== HORMAD1 HORMA domain-containing protein 1, Homo sapiens [Q86X24] ==

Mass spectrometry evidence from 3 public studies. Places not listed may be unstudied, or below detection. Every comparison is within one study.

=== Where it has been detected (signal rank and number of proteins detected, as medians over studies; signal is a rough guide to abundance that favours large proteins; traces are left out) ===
NT2-D1 cells: no. 1000 of 4800 (1 study)

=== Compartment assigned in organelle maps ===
nucleus: NCI-H1975 cells

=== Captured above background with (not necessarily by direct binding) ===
human NCI-H69 small cell lung cancer cells; EZH2 ProtA-TurboID vs IgG control, after DMSO: 2.3-fold (n=3)